Protein content of untreated cultured primary human hepatocytes [1-326 of 5872]

Primary human hepatocytes were seeded on collagen-coated plates and left untreated for 6 hours. They are the untreated reference in a study of how diclofenac and acetaminophen modify the liver's response to the inflammatory cytokine interleukin-6. Whole-cell lysates were digested and measured by label-free data-independent acquisition mass spectrometry.

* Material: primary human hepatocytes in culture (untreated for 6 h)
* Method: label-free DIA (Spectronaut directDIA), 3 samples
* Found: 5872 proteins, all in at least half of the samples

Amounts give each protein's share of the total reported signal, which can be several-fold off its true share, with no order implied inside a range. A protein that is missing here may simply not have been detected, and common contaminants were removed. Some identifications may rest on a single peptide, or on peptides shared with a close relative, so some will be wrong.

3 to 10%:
* ADH1C, Alcohol dehydrogenase 1C

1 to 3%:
* ADH1B, All-trans-retinol dehydrogenase [NAD(+)] ADH1B
* ADH4, All-trans-retinol dehydrogenase [NAD(+)] ADH4
* AKR1C1, Aldo-keto reductase family 1 member C1
* CES1, Liver carboxylesterase 1
* CPS1, Carbamoyl-phosphate synthase [ammonia], mitochondrial
* FABP1, Fatty acid-binding protein, liver
* GSTA1, Glutathione S-transferase A1
* H2AC4/H2AC25/H2AC6, Histone H2A type 1-B/E
* H2BC12L, Histone H2B type F-S
* H4C1, Histone H4
* HMGCS2, Hydroxymethylglutaryl-CoA synthase, mitochondrial
* PEBP1, Phosphatidylethanolamine-binding protein 1

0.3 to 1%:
* ACAA2, 3-ketoacyl-CoA thiolase, mitochondrial
* ACADSB, Short/branched chain specific acyl-CoA dehydrogenase, mitochondrial
* ACAT1, Acetyl-CoA acetyltransferase, mitochondrial
* ACTB, Actin, cytoplasmic 1
* ADH1A, Alcohol dehydrogenase 1A
* AGXT, Alanine--glyoxylate aminotransferase
* ALDH1A1, Aldehyde dehydrogenase 1A1
* ALDH2, Aldehyde dehydrogenase, mitochondrial
* ALDH6A1, Methylmalonate-semialdehyde/malonate-semialdehyde dehydrogenase [acylating], mitochondrial
* ALDOB, Fructose-bisphosphate aldolase B
* ARG1, Arginase-1
* ASS1, Argininosuccinate synthase
* ATP5F1A, ATP synthase F(1) complex subunit alpha, mitochondrial
* BHMT, Betaine--homocysteine S-methyltransferase 1
* CTSD, Cathepsin D
* DCXR, L-xylulose reductase
* DECR1, 2,4-dienoyl-CoA reductase [(3E)-enoyl-CoA-producing], mitochondrial
* ECHS1, Enoyl-CoA hydratase, mitochondrial
* EEF1A1, Elongation factor 1-alpha 1
* ENO1, Alpha-enolase
* EPHX1, Epoxide hydrolase 1
* GAPDH, Glyceraldehyde-3-phosphate dehydrogenase
* GLUD1, Glutamate dehydrogenase 1, mitochondrial
* H3C1/H3-3A/H3-4/…, Histone H3.1
* HADH, Hydroxyacyl-coenzyme A dehydrogenase, mitochondrial
* HADHB, Trifunctional enzyme subunit beta, mitochondrial
* HSP90B1, Endoplasmin
* HSPA1A/HSPA1B, Heat shock 70 kDa protein 1A
* HSPD1, 60 kDa heat shock protein, mitochondrial
* HSPE1, 10 kDa heat shock protein, mitochondrial
* LDHA, L-lactate dehydrogenase A chain
* MDH2, Malate dehydrogenase, mitochondrial
* P4HB, Protein disulfide-isomerase
* PCK2, Phosphoenolpyruvate carboxykinase [GTP], mitochondrial
* PDIA3, Protein disulfide-isomerase A3
* PPIB, Peptidyl-prolyl cis-trans isomerase B
* PRDX1, Peroxiredoxin-1
* PRDX6, Peroxiredoxin-6
* SOD2, Superoxide dismutase [Mn], mitochondrial
* SORD, Sorbitol dehydrogenase
* UGP2, UTP--glucose-1-phosphate uridylyltransferase
* UGT1A9, UDP-glucuronosyltransferase 1A9

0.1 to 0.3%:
* ABAT, 4-aminobutyrate aminotransferase, mitochondrial
* ACAA1, 3-ketoacyl-CoA thiolase, peroxisomal
* ACADM, Medium-chain specific acyl-CoA dehydrogenase, mitochondrial
* ACOT13, Acyl-coenzyme A thioesterase 13
* ACSL1, Long-chain-fatty-acid--CoA ligase 1
* ACSM2B, Acyl-coenzyme A synthetase ACSM2B, mitochondrial
* ACTA2, Actin, aortic smooth muscle
* ADH6, Alcohol dehydrogenase 6
* AHCY, Adenosylhomocysteinase
* AKR1A1, Aldo-keto reductase family 1 member A1
* AKR1C2, Aldo-keto reductase family 1 member C2
* AKR1C4, Aldo-keto reductase family 1 member C4
* ALB, Albumin
* ALDH1L1, Cytosolic 10-formyltetrahydrofolate dehydrogenase
* ALDH4A1, Delta-1-pyrroline-5-carboxylate dehydrogenase, mitochondrial
* ALDH7A1, Alpha-aminoadipic semialdehyde dehydrogenase
* AOX1, Aldehyde oxidase
* ATP5F1B, ATP synthase F(1) complex subunit beta, mitochondrial
* ATP5PO, ATP synthase peripheral stalk subunit OSCP, mitochondrial
* BDH1, D-beta-hydroxybutyrate dehydrogenase, mitochondrial
* CA2, Carbonic anhydrase 2
* CALR, Calreticulin
* CANX, Calnexin
* CAT, Catalase
* CBR1, Carbonyl reductase [NADPH] 1
* CES2, Cocaine esterase
* CMBL, Carboxymethylenebutenolidase homolog
* COX4I1, Cytochrome c oxidase subunit 4 isoform 1, mitochondrial
* CRYZ, Quinone oxidoreductase
* CYB5A, Cytochrome b5
* CYP2C9, Cytochrome P450 2C9
* CYP3A4, Cytochrome P450 3A4
* CYP4A11, Cytochrome P450 4A11
* DMGDH, Dimethylglycine dehydrogenase, mitochondrial
* DYRK4, Dual specificity tyrosine-phosphorylation-regulated kinase 4
* ECH1, Delta(3,5)-Delta(2,4)-dienoyl-CoA isomerase, mitochondrial
* EEF2, Elongation factor 2
* EHHADH, Peroxisomal bifunctional enzyme
* ENO2, Gamma-enolase
* ERP29, Endoplasmic reticulum resident protein 29
* ETFA, Electron transfer flavoprotein subunit alpha, mitochondrial
* ETFB, Electron transfer flavoprotein subunit beta
* ETFDH, Electron transfer flavoprotein-ubiquinone oxidoreductase, mitochondrial
* FAH, Fumarylacetoacetase
* FBP1, Fructose-1,6-bisphosphatase 1
* FBP2, Fructose-1,6-bisphosphatase isozyme 2
* FH, Fumarate hydratase, mitochondrial
* FMO3, Flavin-containing monooxygenase 3
* FTCD, Formimidoyltransferase-cyclodeaminase
* GATM, Glycine amidinotransferase, mitochondrial
* GLYAT, Glycine N-acyltransferase
* GOT1, Aspartate aminotransferase, cytoplasmic
* GOT2, Aspartate aminotransferase, mitochondrial
* GRHPR, Glyoxylate reductase/hydroxypyruvate reductase
* GSTA2, Glutathione S-transferase A2
* GSTO1, Glutathione S-transferase omega-1
* H1-4, Histone H1.4
* H3-7, Histone H3-7
* HADHA, Trifunctional enzyme subunit alpha, mitochondrial
* HNRNPA2B1, Heterogeneous nuclear ribonucleoproteins A2/B1
* HP, Haptoglobin
* HPD, 4-hydroxyphenylpyruvate dioxygenase
* HSD11B1, 11-beta-hydroxysteroid dehydrogenase 1
* HSD17B10, 3-hydroxyacyl-CoA dehydrogenase type-2
* HSD17B13, 17-beta-hydroxysteroid dehydrogenase 13
* HSD17B4, Peroxisomal multifunctional enzyme type 2
* HSP90AB1, Heat shock protein HSP 90-beta
* HSPA5, Endoplasmic reticulum chaperone BiP
* HSPA9, Stress-70 protein, mitochondrial
* HSPB1, Heat shock protein beta-1
* IDH1, Isocitrate dehydrogenase [NADP] cytoplasmic
* IDH2, Isocitrate dehydrogenase [NADP], mitochondrial
* IVD, Isovaleryl-CoA dehydrogenase, mitochondrial
* KRT18, Keratin, type I cytoskeletal 18
* KRT19, Keratin, type I cytoskeletal 19
* KRT8, Keratin, type II cytoskeletal 8
* LAP3, Cytosol aminopeptidase
* MAOA, Amine oxidase [flavin-containing] A
* MAOB, Amine oxidase [flavin-containing] B
* MAT1A, S-adenosylmethionine synthase isoform type-1
* MDH1, Malate dehydrogenase, cytoplasmic
* MGST1, Microsomal glutathione S-transferase 1
* MT-CO2, Cytochrome c oxidase subunit 2
* MTHFD1, C-1-tetrahydrofolate synthase, cytoplasmic
* NAMPT, Nicotinamide phosphoribosyltransferase
* NIPSNAP1, Protein NipSnap homolog 1
* NNMT, Nicotinamide N-methyltransferase
* OTC, Ornithine transcarbamylase, mitochondrial
* PC, Pyruvate carboxylase, mitochondrial
* PDIA4, Protein disulfide-isomerase A4
* PDIA6, Protein disulfide-isomerase A6
* PFN1, Profilin-1
* PGK1, Phosphoglycerate kinase 1
* PGM1, Phosphoglucomutase-1
* PHB1, Prohibitin 1
* PON1, Serum paraoxonase/arylesterase 1
* PPIA, Peptidyl-prolyl cis-trans isomerase A
* PRDX2, Peroxiredoxin-2
* PRDX3, Thioredoxin-dependent peroxide reductase, mitochondrial
* PRDX4, Peroxiredoxin-4
* PRKDC, DNA-dependent protein kinase catalytic subunit
* RDH16, Retinol dehydrogenase 16
* RIDA, 2-iminobutanoate/2-iminopropanoate deaminase
* RPS18, Small ribosomal subunit protein uS13
* RPS27A, Ubiquitin-ribosomal protein eS31 fusion protein
* SCCPDH, Saccharopine dehydrogenase-like oxidoreductase
* SCP2, Sterol carrier protein 2
* SDHB, Succinate dehydrogenase [ubiquinone] iron-sulfur subunit, mitochondrial
* SELENBP1, Methanethiol oxidase
* SHMT1, Serine hydroxymethyltransferase, cytosolic
* SHMT2, Serine hydroxymethyltransferase, mitochondrial
* SLC25A13, Electrogenic aspartate/glutamate antiporter SLC25A13, mitochondrial
* SLC25A3, Solute carrier family 25 member 3
* SLC25A5, ADP/ATP translocase 2
* SULT1A1, Sulfotransferase 1A1
* SULT2A1, Sulfotransferase 2A1
* TKFC, Triokinase/FMN cyclase
* TPI1, Triosephosphate isomerase
* TST, Thiosulfate sulfurtransferase
* TUBA1B, Tubulin alpha-1B chain
* UGDH, UDP-glucose 6-dehydrogenase
* UGT1A4, UDP-glucuronosyltransferase 1A4
* UGT2B10, UDP-glucuronosyltransferase 2B10
* UGT2B17, UDP-glucuronosyltransferase 2B17
* UGT2B4, UDP-glucuronosyltransferase 2B4
* UGT2B7, UDP-glucuronosyltransferase 2B7
* VDAC1, Non-selective voltage-gated ion channel VDAC1

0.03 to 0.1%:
* ACADS, Short-chain specific acyl-CoA dehydrogenase, mitochondrial
* ACADVL, Very long-chain specific acyl-CoA dehydrogenase, mitochondrial
* ACO1, Cytoplasmic aconitate hydratase
* ACOT1, Acyl-coenzyme A thioesterase 1
* ACSL5, Long-chain-fatty-acid--CoA ligase 5
* ACSM2A, Acyl-coenzyme A synthetase ACSM2A, mitochondrial
* ACTN1, Alpha-actinin-1
* ACY1, Aminoacylase-1
* ADH5, Alcohol dehydrogenase class-3
* AIFM1, Apoptosis-inducing factor 1, mitochondrial
* AK2, Adenylate kinase 2, mitochondrial
* AK3, GTP:AMP phosphotransferase AK3, mitochondrial
* AK4, Adenylate kinase 4, mitochondrial
* ALDH3A2, Aldehyde dehydrogenase family 3 member A2
* ALDH5A1, Succinate-semialdehyde dehydrogenase, mitochondrial
* ALDH8A1, 2-aminomuconic semialdehyde dehydrogenase
* ALDH9A1, 4-trimethylaminobutyraldehyde dehydrogenase
* APMAP, Adipocyte plasma membrane-associated protein
* ASL, Argininosuccinate lyase
* ATP5F1C, ATP synthase F(1) complex subunit gamma, mitochondrial
* ATP5ME, ATP synthase F(0) complex subunit e, mitochondrial
* ATP5MF, ATP synthase F(0) complex subunit f, mitochondrial
* ATP5MG, ATP synthase F(0) complex subunit g, mitochondrial
* ATP5PB, ATP synthase peripheral stalk subunit b, mitochondrial
* BLVRB, Flavin reductase (NADPH)
* BPNT2, Golgi-resident adenosine 3',5'-bisphosphate 3'-phosphatase
* CFL1, Cofilin-1
* CNDP2, Cytosolic non-specific dipeptidase
* COX6C, Cytochrome c oxidase subunit 6C
* CS, Citrate synthase, mitochondrial
* CTH, Cystathionine gamma-lyase
* CTSZ, Cathepsin Z
* CYP1A2, Cytochrome P450 1A2
* CYP2A6, Cytochrome P450 2A6
* CYP3A5, Cytochrome P450 3A5
* CYP4F2, Cytochrome P450 4F2
* DDOST, Dolichyl-diphosphooligosaccharide--protein glycosyltransferase 48 kDa subunit
* DDT, D-dopachrome decarboxylase
* DLST, Dihydrolipoyllysine-residue succinyltransferase component of 2-oxoglutarate dehydrogenase complex, mitochondrial
* DPYS, Dihydropyrimidinase
* ECHDC2, Enoyl-CoA hydratase domain-containing protein 2, mitochondrial
* ECI1, Enoyl-CoA delta isomerase 1, mitochondrial
* EFTUD2, 116 kDa U5 small nuclear ribonucleoprotein component
* EIF4A2, Eukaryotic initiation factor 4A-II
* EPHX2, Bifunctional epoxide hydrolase 2
* FMO4, Dimethylaniline monooxygenase [N-oxide-forming] 4
* FMO5, Flavin-containing monooxygenase 5
* GALK1, Galactokinase
* GANAB, Neutral alpha-glucosidase AB
* GATD3, Glutamine amidotransferase-like class 1 domain-containing protein 3, mitochondrial
* GCDH, Glutaryl-CoA dehydrogenase, mitochondrial
* GDI2, Rab GDP dissociation inhibitor beta
* GPD1, Glycerol-3-phosphate dehydrogenase [NAD(+)], cytoplasmic
* GUSB, Beta-glucuronidase
* H1-0, Histone H1.0
* HAAO, 3-hydroxyanthranilate 3,4-dioxygenase
* HAO1, 2-Hydroxyacid oxidase 1
* HGD, Homogentisate 1,2-dioxygenase
* HIBADH, 3-hydroxyisobutyrate dehydrogenase, mitochondrial
* HMGCL, Hydroxymethylglutaryl-CoA lyase, mitochondrial
* HNRNPC, Heterogeneous nuclear ribonucleoproteins C1/C2
* HSD17B6, 17-beta-hydroxysteroid dehydrogenase type 6
* HSP90AA1, Heat shock protein HSP 90-alpha
* HSPA8, Heat shock cognate 71 kDa protein
* KHK, Ketohexokinase
* LMAN1, Protein ERGIC-53
* LMAN2, Vesicular integral-membrane protein VIP36
* LMNA, Prelamin-A/C
* MGST2, Microsomal glutathione S-transferase 2
* MMUT, Methylmalonyl-CoA mutase, mitochondrial
* MPST, 3-mercaptopyruvate sulfurtransferase
* MRTO4, mRNA turnover protein 4 homolog
* MTARC2, Mitochondrial amidoxime reducing component 2
* MTCH2, Mitochondrial carrier homolog 2
* MTTP, Microsomal triglyceride transfer protein large subunit
* NADK2, NAD kinase 2, mitochondrial
* NCL, Nucleolin
* NME2, Nucleoside diphosphate kinase B
* NNT, NAD(P) transhydrogenase, mitochondrial
* ORM1, Alpha-1-acid glycoprotein 1
* ORM2, Alpha-1-acid glycoprotein 2
* PARK7, Parkinson disease protein 7
* PBLD, Phenazine biosynthesis-like domain-containing protein
* PCBP1, Poly(rC)-binding protein 1
* PCBP2, Poly(rC)-binding protein 2
* PCCB, Propionyl-CoA carboxylase beta chain, mitochondrial
* PGAM1, Phosphoglycerate mutase 1
* PGRMC1, Membrane-associated progesterone receptor component 1
* PHB2, Prohibitin-2
* PHGDH, D-3-phosphoglycerate dehydrogenase
* POR, NADPH--cytochrome P450 reductase
* PRDX5, Peroxiredoxin-5, mitochondrial
* PRKCSH, Glucosidase 2 subunit beta
* PSMB2, Proteasome subunit beta type-2
* PTGR1, Prostaglandin reductase 1
* PYGL, Glycogen phosphorylase, liver form
* QDPR, Dihydropteridine reductase
* QNG1, Queuosine 5'-phosphate N-glycosylase/hydrolase
* RACK1, Small ribosomal subunit protein RACK1
* RAN, GTP-binding nuclear protein Ran
* RBP4, Retinol-binding protein 4
* RDX, Radixin
* REEP6, Receptor expression-enhancing protein 6
* RPL10A, Large ribosomal subunit protein uL1
* RPL11, Large ribosomal subunit protein uL5
* RPL12, Large ribosomal subunit protein uL11
* RPL26, Large ribosomal subunit protein uL24
* RPL6, Large ribosomal subunit protein eL6
* RPL7, Large ribosomal subunit protein uL30
* RPL7A, Large ribosomal subunit protein eL8
* RPN1, Dolichyl-diphosphooligosaccharide--protein glycosyltransferase subunit 1
* RPS10, Small ribosomal subunit protein eS10
* RPS13, Small ribosomal subunit protein uS15
* RPS15A, Small ribosomal subunit protein uS8
* RPS16, Small ribosomal subunit protein uS9
* RPS2, Small ribosomal subunit protein uS5
* RPS25, Small ribosomal subunit protein eS25
* RPS3, Small ribosomal subunit protein uS3
* RPS9, Small ribosomal subunit protein uS4
* SDHA, Succinate dehydrogenase [ubiquinone] flavoprotein subunit, mitochondrial
* SERPINA1, Alpha-1-antitrypsin
* SERPINA3, Alpha-1-antichymotrypsin
* SFXN1, Sideroflexin-1
* SLC25A20, Mitochondrial carnitine/acylcarnitine carrier protein
* SLC27A5, Long-chain fatty acid transport protein 5
* SOD1, Superoxide dismutase [Cu-Zn]
* SUCLG2, Succinate--CoA ligase [GDP-forming] subunit beta, mitochondrial
* TALDO1, Transaldolase
* TF, Serotransferrin
* TGM2, Protein-glutamine gamma-glutamyltransferase 2
* TKT, Transketolase
* TMT1A, Thiol S-methyltransferase TMT1A
* TMX1, Thioredoxin-related transmembrane protein 1
* TPP1, Tripeptidyl-peptidase 1
* TUBB, Tubulin beta chain
* TUBB4B, Tubulin beta-4B chain
* TUFM, Elongation factor Tu, mitochondrial
* TXNDC5, Thioredoxin domain-containing protein 5
* UGT1A1, UDP-glucuronosyltransferase 1A1
* UGT1A3, UDP-glucuronosyltransferase 1A3
* UQCRC1, Cytochrome b-c1 complex subunit 1, mitochondrial
* UQCRFS1, Cytochrome b-c1 complex subunit Rieske, mitochondrial
* VDAC2, Non-selective voltage-gated ion channel VDAC2
* YWHAB, 14-3-3 protein beta/alpha

The most abundant proteins are typical of mature hepatocytes. They include several alcohol dehydrogenases (ADH1A, ADH1B, ADH1C, ADH4), liver carboxylesterase CES1, GSTA1 and liver fatty acid-binding protein, alongside the urea-cycle enzymes CPS1, ASS1 and ARG1. Mitochondrial ketogenesis and fatty-acid oxidation enzymes such as HMGCS2, ACAA2 and HADH also rank high, which fits the liver's metabolic role.